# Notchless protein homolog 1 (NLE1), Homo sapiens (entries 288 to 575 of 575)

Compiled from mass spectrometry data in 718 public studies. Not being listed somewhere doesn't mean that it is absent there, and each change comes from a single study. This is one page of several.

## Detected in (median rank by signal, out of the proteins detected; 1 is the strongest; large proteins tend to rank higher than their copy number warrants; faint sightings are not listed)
B cells — #2800 of 4900 (2 studies, 1200 to 4300)
NB4 cells — #3100 of 6000 (1 study)
COR-L24 cells — #3700 of 8500 (1 study)
MDA-MB-231-LM2 cells — #3000 of 5600 (1 study)
urothelial tumor cells — #2400 of 3700 (1 study)
MRC-5 cells — #2400 of 3500 (1 study)
SCC13 cells — #2600 of 4400 (1 study)
MDA-MB-468 cells — #3300 of 6700 (3 studies, 2800 to 3300)
MM.1S cells — #3200 of 6400 (6 studies, 2200 to 3700)
liver sinusoidal endothelial cells — #3300 of 6800 (1 study)
SaOS-2 cells — #2900 of 5400 (2 studies, 2100 to 3800)
PC-3 cells — #3500 of 7500 (5 studies, 2500 to 5100)
H4 neuroglioma cells — #2400 of 3500 (1 study)
HCT-15 cells — #2900 of 5400 (1 study)
medulloblastoma — #3500 of 7700 (2 studies, 2900 to 4200)
K029A cells — #3300 of 6600 (1 study)
fibroblasts — #3400 of 7200 (2 studies, 2200 to 4600)
Mast97 cells — #3800 of 8700 (1 study)
induced neurons — #3500 of 7600 (3 studies, 3400 to 4500)
A549-ACE2 cells (Homo sapiens with Severe acute respiratory syndrome coronavirus 2) — #3100 of 5700 (3 studies, 2800 to 3300)
memory T cells — #3000 of 5500 (1 study)
foreskin fibroblasts — #3500 of 7200 (1 study)
A549-hACE2 cells (Homo sapiens with Severe acute respiratory syndrome coronavirus 2) — #3300 of 6700 (1 study)
aortic smooth muscle cells — #3000 of 5300 (1 study)
EOL-1 cells — #3100 of 5900 (1 study)
breast — #3100 of 5900 (1 study)
lung — #3800 of 8800 (3 studies, 2900 to 5200)
RC-K8 cells — #3600 of 7800 (1 study)
OCI-Ly1 cells — #3700 of 7900 (1 study)
A-498 cells — #3000 of 5300 (2 studies, 2000 to 4100)
urothelial tumoroids — #2600 of 3800 (1 study)
22Rv1 cells — #3200 of 6000 (5 studies, 2000 to 3300)
SET-2 cells — #3200 of 5900 (1 study)
A549-ACE2 cells — #3100 of 5700 (3 studies, 2900 to 3300)
granulosa cells — #3000 of 5200 (2 studies, 2200 to 3800)
pancreas — #3300 of 6200 (1 study)
AGS cells — #3000 of 5300 (3 studies, 2700 to 3100)
MAST109 cells — #3900 of 8700 (1 study)
endothelial cells — #2800 of 4300 (1 study)
SK-MEL-239 cells — #2900 of 4700 (1 study)
hTERT RPE-1 cells — #3700 of 7800 (2 studies, 3600 to 3800)
Ishikawa cells — #3500 of 6800 (1 study)
KMS-34 cells — #2900 of 4700 (1 study)
breast tumor — #3200 of 5700 (2 studies, 2600 to 3800)
PL-21 cells — #3200 of 5700 (1 study)
BT-20 cells — #3800 of 8100 (1 study)
peripheral blood mononuclear cells — #3200 of 5500 (2 studies, 2400 to 3900)
A549-ACE2 cells (Homo sapiens with Severe acute respiratory syndrome-related coronavirus) — #3200 of 5700 (1 study)
TT cells — #3900 of 8100 (1 study)
dermal fibroblasts — #3300 of 5900 (3 studies, 2400 to 3800)
ovarian clear cell carcinoma cells — #3400 of 6100 (1 study)
KBM-7 cells — #3700 of 7500 (1 study)
Caco-2 cells (Homo sapiens with Severe acute respiratory syndrome coronavirus 2) — #3100 of 5100 (4 studies, 2600 to 3100)
A549-hACE2 cells — #3500 of 6700 (1 study)
iPSC-derived cardiac cells — #3600 of 6800 (1 study)
OCI-AML5 cells — #3300 of 5900 (1 study)
NB1 cells — #4000 of 8300 (2 studies, 3200 to 4700)
RH36 cells — #2800 of 4300 (1 study)
ARPE-19 cells — #4000 of 8300 (1 study)
N/TERT-1 keratinocytes — #3600 of 6900 (1 study)
acute myeloid leukemia cells — #2900 of 4300 (1 study)
NCI-H929 cells — #4100 of 8500 (1 study)
CD34+ hematopoietic stem/progenitor cells — #3700 of 7000 (1 study)
GP2d cells — #3500 of 6200 (1 study)
Hs 578T cells — #3400 of 5800 (1 study)
SK-BR-3 cells — #3300 of 5600 (1 study)
PNT1A cells — #3300 of 5300 (1 study)
MM6 cells — #3500 of 5900 (1 study)
HEL cells — #3400 of 5500 (1 study)
H4 cells — #3200 of 5100 (1 study)
SD-1 cells — #3400 of 5700 (1 study)
HEL92.1.7 cells — #3500 of 5800 (1 study)
prostate cancer organoids — #3800 of 7100 (1 study)
ML-2 cells — #3500 of 5800 (1 study)
HUVEC — #4000 of 7500 (4 studies, 1800 to 4400)
lung microvascular endothelial cells — #3100 of 4600 (1 study)
iPSC-derived dopaminergic neurons — #4300 of 8800 (1 study)
blastocyst — #3500 of 5800 (1 study)
THP-1 cells (Homo sapiens with Semliki Forest virus) — #3200 of 4900 (1 study)
proximal tubular epithelial cells — #3700 of 6400 (1 study)
aortic endothelial cells — #4300 of 8600 (1 study)
colorectal cancer organoids — #3700 of 6200 (1 study)
brain endothelial cells — #4300 of 8500 (1 study)
cancer-associated fibroblasts — #3900 of 6700 (2 studies, 3400 to 4300)
AC16 cells — #3800 of 6500 (2 studies, 3600 to 4000)
skin organoid epidermis — #4000 of 7100 (1 study)
THP-1 macrophages — #3500 of 5600 (2 studies, 3300 to 3800)
retinal pigment epithelium — #4000 of 7100 (1 study)
Mono-Mac-6 cells — #3700 of 6000 (1 study)
differentiated neural progenitor cells — #3700 of 5900 (1 study)
primary hepatocytes — #3500 of 5400 (2 studies, 3300 to 3700)
HaCaT cells (Homo sapiens with Human alphaherpesvirus 1) — #3700 of 5800 (1 study)
glioblastoma cells — #4600 of 8700 (2 studies, 4300 to 4800)
peripheral blood AML blasts — #3600 of 5500 (1 study)
lung endothelial cells — #4500 of 8500 (1 study)
cardiac organoids — #4000 of 6600 (1 study)
iPSC-derived astrocytes (Homo sapiens with JC polyomavirus) — #4300 of 7600 (1 study)
IMR-90 cells — #4300 of 7500 (1 study)
VL-17A cells — #3900 of 6100 (1 study)
placenta barrier model — #4200 of 7000 (1 study)
liver metastasis — #4200 of 7000 (1 study)
cortical organoids — #4000 of 6100 (1 study)
iPSC-derived macrophages — #4900 of 9100 (1 study)
cardiac endothelial cells — #4700 of 8400 (1 study)
cervical squamous cell carcinoma cells — #4100 of 6300 (1 study)
iPSC-derived cardiomyocytes — #4200 of 6500 (3 studies, 1800 to 5000)
tumor — #4100 of 6200 (1 study)
kidney endothelial cells — #4800 of 8500 (1 study)
liver endothelial cells — #4800 of 8400 (1 study)
fibroblasts (Homo sapiens with Human betaherpesvirus 5) — #4300 of 6900 (1 study)
HFFF-TERT fibroblasts (Homo sapiens with Human betaherpesvirus 5) — #4300 of 7000 (2 studies, 3900 to 4800)
iPSC-derived midbrain progenitor cells — #4200 of 6700 (1 study)
hepatic stellate cells — #4200 of 6400 (1 study)
exocrine pancreas — #4300 of 6700 (1 study)
pericytes — #4300 of 6500 (1 study)
iPSC-derived microglia — #4400 of 6700 (2 studies, 4000 to 4700)
colorectal tumor — #5400 of 10000 (1 study)
SEM cells — #4800 of 8100 (1 study)
iPSC-derived neuronal cells — #4700 of 7600 (1 study)
lung tumor — #4500 of 6800 (2 studies, 4000 to 4900)
pericytes (Homo sapiens with Human immunodeficiency virus 1 with Severe acute respiratory syndrome coronavirus 2) — #4400 of 6500 (1 study)
jejunal enteroids — #4500 of 6700 (1 study)
endothelial colony forming cells — #5000 of 8300 (1 study)
hESC-derived organoids — #4700 of 7200 (1 study)
pericytes (Homo sapiens with Severe acute respiratory syndrome coronavirus 2) — #4500 of 6500 (1 study)
organotypic epidermis — #4600 of 6700 (1 study)
blood outgrowth endothelial cells — #5200 of 8300 (1 study)
transplanted colon organoids — #4600 of 6700 (1 study)
iPSC-derived retinal pigment epithelium — #4900 of 7600 (1 study)
ovarian tumor — #5200 of 8100 (2 studies, 4200 to 6100)
synovial membrane — #4800 of 7000 (1 study)
EBC-1 cells — #4900 of 7100 (1 study)
articular chondrocytes — #5000 of 7200 (1 study)
HFFF-TERT fibroblasts (Homo sapiens with human cytomegalovirus) — #5100 of 7300 (1 study)
head and neck squamous cell carcinoma tumor — #5700 of 9200 (1 study)
prefrontal cortex — #5800 of 8500 (1 study)

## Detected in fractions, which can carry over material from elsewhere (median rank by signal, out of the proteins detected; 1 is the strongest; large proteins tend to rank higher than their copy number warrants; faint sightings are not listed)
HEK293 cells, chromatin — #600 of 4500 (1 study)
RPE1 cells, chromatin — #780 of 4600 (1 study)
HCT116 cells, nucleus — #740 of 2700 (1 study)
HEK293F cells, nucleus — #1000 of 5100 (1 study)
Huh7 cells, nucleus — #1000 of 4200 (1 study)
foreskin fibroblasts, nucleus — #1100 of 4500 (1 study)
Jurkat cells, extracellular vesicles — #1000 of 3600 (1 study)
HEK293T cells, microsomes — #1400 of 5600 (1 study)
Huh7 cells, cytoplasm — #1400 of 5700 (1 study)
HEK293 cells, soluble fraction — #1300 of 4200 (1 study)
metastatic melanoma tissue, extracellular vesicles — #1600 of 6000 (1 study)
K562 cells, NP-40-soluble fraction — #1600 of 5400 (1 study)
naive pluripotent stem cells, chromatin — #1700 of 5600 (1 study)
IMR-90 cells, insoluble fraction — #2100 of 7300 (1 study)

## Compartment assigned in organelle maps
nucleus — U2OS cells, NCI-H1975 cells, Flp-In 293 cells, iNeurons, CFBE41o- cells

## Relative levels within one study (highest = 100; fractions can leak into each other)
biliary tract cancer cell lines 100, pleura cancer cell lines 86, endometrium cancer cell lines 82, liver cancer cell lines 72, down to bone cancer cell lines 40
MDA-MB-231 cells 100, HCC2157 cells 96, HCC1599 cells 75, MDA-MB-453 cells 69, down to SUM185PE cells 44
induced pluripotent stem cells 100, embryoid bodies 65, foreskin fibroblasts 48
HL-60 cells 100, PLB-985 cells 99, UT-7 cells 87, THP-1 cells 84, down to Mono-Mac-6 cells 41
G-361 cells 100, A375 cells 89, SK-MEL-3 cells 83, SK-MEL-1 cells 61, down to RPMI-7951 cells 46
SU.86.86 cells 100, KYSE-270 cells 87, COR-L24 cells 34, TT cells 31
HCT116 cells 100, HEK293T cells 65, U2OS cells 62, RPE1 cells 45
HuH-1 cells 100, HLE cells 80, HLF cells 73, HuH-6 cells 59, down to Huh7 cells 32
Jurkat cells 100, NCI-H2030 cells 98, SK-MEL-147 cells 83, A431 cells 80, down to MCF7 cells 49
HPAC cells 100, MIA PaCa-2 cells 53, SW1990 cells 31, PANC-1 cells 29, down to AsPC-1 cells 13
HuH-1 cells 100, HLE cells 80, PH5CH-LTm cells 77, HLF cells 72, down to Huh7 cells 32
GIN28 cells 100, GIN8 cells 60, astrocytes 60, GIN31 cells 49
JHOC-5 cells 100, ES-2 cells 82, IGROV1 cells 82, SK-OV-3 cells 61, down to KURAMOCHI cells 37
fractions of neural stem cells: nucleus 100, whole 37, cytosol 35
K562 cells 100, NOMO-1 cells 59, MOLM-16 cells 44
fractions of HEK293T cells: microsomes 100, whole 40, REEP5-positive ER membrane vesicles 19
fractions of HEK293T cells: microsomes 100, whole 42, SEC61b-positive ER membrane vesicles 20
fractions of MDA-MB-231 cells: small extracellular vesicles 100, blebbisomes 27, motile vesicles 21

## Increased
dBET6-resistant vs parental — human A1847 ovarian cancer cells — 1.6× (n=4)
thalidomide-degrader-resistant vs parental — human A1847 ovarian cancer cells — 1.9× (n=4)
EBV infection (2 days) vs uninfected — primary B cells isolated from human peripheral blood and cultured — 1.8× (n=3)
EBV infection (4 days) vs uninfected — primary B cells isolated from human peripheral blood and cultured — 1.8× (n=3)
EBV infection (7 days) vs uninfected — primary B cells isolated from human peripheral blood and cultured — 1.5× (n=3)
colon tumour vs non-tumour mucosa — extracellular vesicles isolated from the interstitium of human colon tissue — 5× (n=10)
MG132 vs DMSO in cysteine-free medium — human HEK293T cells — 1.6× (n=4)
iPSC 201B7 vs parental dermal fibroblasts — human induced pluripotent stem cells 201B7 vs human dermal fibroblasts HDF1388 in culture — 3.1× (n=3)
pitavastatin plus GGPP vs pitavastatin alone, in BRAF-inhibitor resistant cells — human K029A melanoma cells — 1.3× (n=3)
hepatocellular carcinoma tumor vs adjacent non-tumor tissue — liver tissue from patients with hepatocellular carcinoma — 2.9× (n=124)
LNCaP prostate cancer cells vs benign RWPE-1 cells, both in MEM — human LNCaP prostate cancer cells vs human RWPE-1 benign prostate epithelial cells — 2.1× (n=3)
transformed M1B26 cells vs MCF10A cells — FACS-sorted green-labelled human M1B26 cells (transformed MCF10A derivative) vs FACS-sorted red-labelled human MCF10A breast epithelial cells — 1.6× (n=5)
3T3-L1A-derived extracellular vesicles (2 µg/ml, 48 h) vs untreated — human MCF-7 breast cancer cells — 1.7× (n=9)
48 h after enzymatic dissociation vs undissociated monolayer — human induced pluripotent stem cell-derived retinal pigment epithelium monolayers — 1.4× (n=3)
etoposide-resistant WERI-ETOR vs parental WERI-RB1 — human WERI-RB1 retinoblastoma cells — 1.5× (n=5)

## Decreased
6 Gy irradiation (48 h) vs untreated, in PBRM1 knockout cells — human 1BR3-hTERT immortalized fibroblasts — 1.5× (n=2)
ITM2B knockdown vs control — migrasomes purified from human 786-O renal carcinoma cells — 1.7× (n=3)
4 Gy ionizing radiation vs unirradiated, both PRDX6 knockdown — human A549 lung carcinoma cells — 1.6× (n=3)
osteogenic induction for 14 days vs growth medium (day 0), control shRNA cells — human ASC/TERT1 adipose-derived mesenchymal stem cells carrying a control shRNA vector — 1.8× (n=3)
day 25 vs day 0 of differentiation — human cerebral organoids derived from stem cells — 1.6× (n=4)
day 43 vs day 0 of differentiation — human cerebral organoids derived from stem cells — 1.6× (n=4)
day 70 vs day 0 of differentiation — human cerebral organoids derived from stem cells — 1.9× (n=4)
day 120 vs day 0 of differentiation — human cerebral organoids derived from stem cells — 1.7× (n=4)
differentiated cells vs stem cells — differentiated epithelial cells of human colon organoids grown in vitro vs stem cells of human colon organoids grown in vitro — 1.5× (n=3)
cortical organoids (IDMA medium) vs undifferentiated iPSCs — 10-week cortical organoids differentiated from human induced pluripotent stem cells vs human induced pluripotent stem cells (UCLiOO017-A-1 line) — 4× (n=3)
cortical organoids (BrainPhys medium) vs undifferentiated iPSCs — 10-week cortical organoids differentiated from human induced pluripotent stem cells vs human induced pluripotent stem cells (UCLiOO017-A-1 line) — 6.5× (n=3)
14 days of differentiation (PBS) vs undifferentiated — human neural stem cells differentiated in culture for 14 days vs human neural stem cells in culture — 1.8× (n=3)
embryoid bodies vs iPSCs — embryoid bodies differentiated from human hi12 iPSCs vs human hi12 induced pluripotent stem cells — 1.4× (n=3)
CSC-enriched spheroids in serum-free 3D culture vs adherent parental cells in serum-containing medium — human HCT116 colorectal cancer cells — 8× (n=3)
ATP5MG-tFT vs ILE-Deg-tFT expression — human HEK293 Flp-In T-REx cells — 1.6× (n=4)
COX6B1 knockout vs wild type — human HEK293 cells — 1.8× (n=3)
chronic heat stress 39 °C for 4 days vs 37 °C, wild type — human HEK293T cells — 2× (n=3)
chronic heat stress 39 °C for 4 days vs 37 °C, Hsp90α knockout — human HEK293T cells — 2.2× (n=3)
chronic heat stress 39 °C for 4 days vs 37 °C, Hsp90β knockout — human HEK293T cells — 1.9× (n=3)
simvastatin (25 µM, 48 h) vs vehicle control — human HepG2 cells — quantified only in control (n=3, technical repeats)
miR-940 overexpression vs control pre-miR transfection — human HT-1080 fibrosarcoma cells — 1.9× (n=4)
day 7 vs day 0 of differentiation — human imBMEP-A immortalized bone marrow erythroid progenitor cells — 3.1× (n=8)
DMAG-17 (3 days) vs untreated — proliferative early-passage human IMR90 lung fibroblasts — 1.6× (n=3)
induced hepatocytes vs iPSCs, both control — induced hepatocytes differentiated from human iPSCs in culture vs human induced pluripotent stem cells — quantified only in iPSC control (n=5)
Ngn2-induced neurons (18 days) vs hiPSCs — human hiPSC-derived Ngn2-induced neurons vs human hiPSCs — 6.9× (n=2)
day 2 vs day 0 of neuronal differentiation — H9 human embryonic stem cells differentiating into induced neurons by NGN2 induction — 1.4× (n=2)
day 4 vs day 0 of neuronal differentiation — H9 human embryonic stem cells differentiating into induced neurons by NGN2 induction — 1.6× (n=2)
day 6 vs day 0 of neuronal differentiation — H9 human embryonic stem cells differentiating into induced neurons by NGN2 induction — 1.9× (n=2)
day 8 vs day 0 of neuronal differentiation — H9 human embryonic stem cells differentiating into induced neurons by NGN2 induction — 2.2× (n=2); this study has 2 more such comparisons
9 days of differentiation vs undifferentiated iPSCs — human iPSC-derived NGN2-induced glial-free excitatory neurons (igNeurons) differentiated from iPSCs — 3.8× (n=3)
day 40 neurons vs undifferentiated iPSCs — human iPSC-derived NGN2-induced glial-free excitatory neurons (igNeurons) differentiated from iPSCs — 4.3× (n=3)
day 7 of neuronal induction vs undifferentiated iPSCs — human iPSC-derived cells carrying doxycycline-inducible NGN2, cultured feeder-free — 3.1× (n=3)
day 14 of neuronal induction vs undifferentiated iPSCs — human iPSC-derived cells carrying doxycycline-inducible NGN2, cultured feeder-free — 3.5× (n=3)
iPSC-derived endothelial cells (day 21) vs undifferentiated iPSCs — human iPSC-derived endothelial cells vs human induced pluripotent stem cells — 2.2× (n=3)
day 17 of differentiation vs day 0 — human induced pluripotent stem cells differentiated into keratinocytes in culture — 2.8× (n=5)
day 3 of neuronal differentiation vs undifferentiated iPSCs — human KOLF2.1J iPSCs differentiated into neurons in culture — 1.5× (n=5)
day 7 of neuronal differentiation vs undifferentiated iPSCs — human KOLF2.1J iPSCs differentiated into neurons in culture — 3.3× (n=5)
day 10 of neuronal differentiation vs undifferentiated iPSCs — human KOLF2.1J iPSCs differentiated into neurons in culture — 4× (n=5)
day 14 of neuronal differentiation vs undifferentiated iPSCs — human KOLF2.1J iPSCs differentiated into neurons in culture — 4.1× (n=5); this study has 2 more such comparisons
day 5 vs day 0 of doxycycline-induced NGN3 differentiation — human NGN3-inducible iPSC-derived neurons (NGN3m line) differentiated in culture — 1.7× (n=3)
day 4 of differentiation vs day 0 iPSCs — human Ff-I01 iPSCs differentiated into hepatocyte-like cells in 2D culture — 1.6× (n=2)
day 7 of differentiation vs day 0 iPSCs — human Ff-I01 iPSCs differentiated into hepatocyte-like cells in 2D culture — 1.8× (n=3)
day 9 of differentiation vs day 0 iPSCs — human Ff-I01 iPSCs differentiated into hepatocyte-like cells in 2D culture — 2.3× (n=3)
day 11 of differentiation vs day 0 iPSCs — human Ff-I01 iPSCs differentiated into hepatocyte-like cells in 2D culture — 2.9× (n=3); this study has 3 more such comparisons
PMA vs untreated, in SNORD127-inactivated cells — human K562 cells with SNORD127 gene inactivated — 1.7× (n=3)
PMA vs untreated, in SNORD98-inactivated cells — human K562 cells with SNORD98 gene inactivated — 1.5× (n=4)
PMA vs untreated, in SNORD91A-inactivated cells — human K562 cells with SNORD91A gene inactivated — 1.5× (n=4)
MALAT1 knockdown vs negative control — human LM3 hepatocellular carcinoma cells — 1.5× (n=3)
day 15 of differentiation vs day 0, wild type — human LUHMES cells differentiated towards neurons in culture — 4.2× (n=3)
TGF-β1 (10 days) vs untreated — human MCF10A cells — 1.4× (n=2)
palbociclib (7 days) vs DMSO, in serum-containing medium — human MDA-MB-231 breast cancer cells — 2× (n=2)
palbociclib (7 days) vs DMSO, serum-free medium for the last 24 h — human MDA-MB-231 breast cancer cells — 1.6× (n=3)
palbociclib (7 days) vs DMSO — serum-free culture medium of human MDA-MB-231 breast cancer cells — 1.6× (n=3)
radioresistant vs parental (radiosensitive) — human MDA-MB-231 triple-negative breast cancer cells — 2.2× (n=3)
doxycycline-induced EWSR1-FLI1 knockdown vs untreated — human MHH-ES-1 Ewing sarcoma cells with doxycycline-inducible EWSR1-FLI1 shRNA — 1.7× (n=3)
IGF1 supplementation vs none, day 3 of differentiation — primary human myotubes differentiated in culture from skeletal muscle myoblasts in serum-free medium — 1.7× (n=4)
MEK inhibitor (72 h) vs DMSO — human high-grade serous ovarian cancer cells — 1.8× (n=3)
5 uM brequinar (24 h) vs DMSO — human PaTu-8902 pancreatic cancer cells — 1.5× (n=3)
500 nM brequinar (7 days) vs DMSO — human PaTu-8902 pancreatic cancer cells — 1.9× (n=3)
5 uM brequinar (7 days) vs DMSO — human PaTu-8902 pancreatic cancer cells — 1.6× (n=3)
5 uM brequinar (24 h) vs DMSO — human PaTu-8988T pancreatic cancer cells — 1.5× (n=3)
PC3 prostate cancer cells vs benign RWPE-1 cells, both in MEM — human PC3 prostate cancer cells vs human RWPE-1 benign prostate epithelial cells — 1.5× (n=3)
STAU1 knockdown vs control — human RD embryonal rhabdomyosarcoma cells — 2.1× (n=3)
day 3 vs day 0 of neuronal induction, 2D culture — human ReNcell neural stem cells differentiated into neurons — 2× (n=2)
day 8 vs day 0 of neuronal induction, 2D culture — human ReNcell neural stem cells differentiated into neurons — 3× (n=2)
day 18 vs day 0 of neuronal induction, 2D culture — human ReNcell neural stem cells differentiated into neurons — 2.3× (n=2)
day 3 vs day 0 of neuronal induction, 3D culture — human ReNcell neural stem cells differentiated into neurons — 1.8× (n=2); this study has 2 more such comparisons
CTCF degradation by IAA (48 h) vs untreated — human SEM B-cell acute lymphoblastic leukemia cells carrying an auxin-inducible degron on CTCF — 1.4× (n=3)
differentiated vs undifferentiated, wild type — human SH-SY5Y neuroblastoma cells — 2.2× (n=3)
retinoic acid then retinoic acid plus TPA in 10% FBS for 6 days vs undifferentiated — human SH-SY5Y neuroblastoma cells — 1.8× (n=3)
retinoic acid in 3% FBS for 6 days vs undifferentiated — human SH-SY5Y neuroblastoma cells — 1.9× (n=3)
retinoic acid then retinoic acid plus TPA in 3% FBS for 6 days vs undifferentiated — human SH-SY5Y neuroblastoma cells — 1.7× (n=3)
doxycycline-induced EWSR1-FLI1 knockdown vs untreated — human SK-ES-1 Ewing sarcoma cells with doxycycline-inducible EWSR1-FLI1 shRNA — 1.6× (n=3)
oxaliplatin vs untreated, both with OGT knockdown — human SW620 colorectal cancer cells — quantified only in siOGT (n=3)
PMA-differentiated M0 macrophages vs undifferentiated THP-1 monocytes — PMA-differentiated human THP-1 macrophages vs human THP-1 cells — 1.8× (n=3)
2% DMSO vs N2B27 medium without DMSO — human naive pluripotent stem cells differentiated in 2D culture toward trophectoderm — 1.8×
aging vs control — human WI-38 fibroblast cells — 2×

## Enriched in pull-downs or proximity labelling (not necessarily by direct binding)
FLAG-AK2 pull-down vs empty vector pull-down, both SDA crosslinked in cells — anti-FLAG pull-downs from human 293 cells transfected with FLAG-AK2 vs anti-FLAG pull-downs from human 293 cells transfected with empty vector — 2.8× (n=3)
PHB2-BirA*-Flag pull-down vs BirA*-Flag alone — streptavidin pull-downs from human cultured cells expressing BirA*-Flag fusions — 17× (n=3)
anti-FLAG (FLAG-TCF7L1) pull-down vs IgG control — chromatin immunoprecipitates from doxycycline-induced human H9-TCF7L1 embryonic stem cells — quantified only in FLAG-TCF7L1 (n=3)
SRBD1-HA pull-down vs parental cells without HA tag — anti-HA pull-downs from formaldehyde-crosslinked human HAP1 cells — 2.1× (n=4)
PARP10 pull-down vs control pull-down — His-PARP10 pull-downs from human HCT116 cell lysate — 2.2× (n=4)
SPATA5-GFP pull-down vs untagged control — anti-GFP pull-downs from human HCT116 cells — 2.8× (n=3)
wild-type HA-N-MYC pull-down vs control pull-down — anti-HA pull-downs from human HEK293 cells — 2.3× (n=2)
K1 anti-dsRNA antibody pull-down vs control — anti-dsRNA antibody pull-downs from human HEK293T cell lysate — quantified only in K1 antibody (n=4)
FLAG-USP19 pull-down vs FLAG-MXRA8 pull-down — anti-FLAG pull-downs from human HEK293T cells — 2.5× (n=4)
AR pull-down vs normal rabbit serum control pull-down, both with DHT for 2 h — RIME chromatin pull-downs from human VCaP cells — quantified only in AR DMSO DHT (n=3)

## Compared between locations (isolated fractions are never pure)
blood outgrowth endothelial cells vs umbilical vein endothelial cells, both untreated — Homo sapiens — 1.5× lower (n=3)
cancer-associated fibroblasts vs cancer cell lines — Homo sapiens — 2.4× lower (n=3)
nucleus vs cytosol, resting cells — Homo sapiens CD4+ T cells — 1.8× lower (n=3)
membrane/organelle fraction vs cytosol, resting cells — Homo sapiens CD4+ T cells — 2.4× lower (n=3)
nucleus vs cytoplasm in mock-infected cells — Homo sapiens cultured cells — 3.3× higher (n=4)
fibroblasts vs iPSCs — Homo sapiens — 1.9× lower (n=3)
foreskin fibroblasts vs H9 embryonic stem cells — Homo sapiens — 1.4× lower (n=3)
foreskin fibroblasts vs HS980 embryonic stem cells — Homo sapiens — 1.7× lower (n=3)
nuclear vs cytoplasmic fraction, mock-infected — Homo sapiens foreskin fibroblasts — 12× higher (n=3)
HCT116 vs HCT15 cells, both with BSA vehicle — Homo sapiens — 1.7× higher (n=6)
nuclear fraction vs cytoplasmic fraction — Homo sapiens HEK293F cells — 2.8× higher (n=4)
microsomes vs cell lysate — human HEK293T cells expressing cleavable epitope-tagged REEP5 — 2.2× higher (n=3)
microsomes vs cell lysate — human HEK293T cells expressing cleavable epitope-tagged SEC61b — 2.3× higher (n=3)
MCF-7 vs HEK293 cells — Homo sapiens — 2.3× lower (n=3)
MoVes vs small EVs — extracellular vesicles from human MDA-MB-231 breast cancer cells — 4.7× lower (n=3)
nucleus vs whole cell input — human neural stem cells — 2.5× higher (n=4)
nucleus vs cytosol — human neural stem cells — 2.6× higher (n=4)